Title: lipl-1 (Lipase lipl-1) in Caenorhabditis elegans

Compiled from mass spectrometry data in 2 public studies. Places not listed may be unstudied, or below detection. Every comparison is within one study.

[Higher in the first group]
- day 5 vs day 1 of adulthood, wild type [whole adult C. elegans worms]: 2.1x (n=4)
- adult day 12 vs adult day 2, both control RNAi [whole adult Caenorhabditis elegans worms fed E. coli HT115]: 2x (n=5)

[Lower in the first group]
- ncl-1 RNAi vs control RNAi at adult day 12 [whole adult Caenorhabditis elegans worms fed E. coli HT115]: 2.3x (n=5)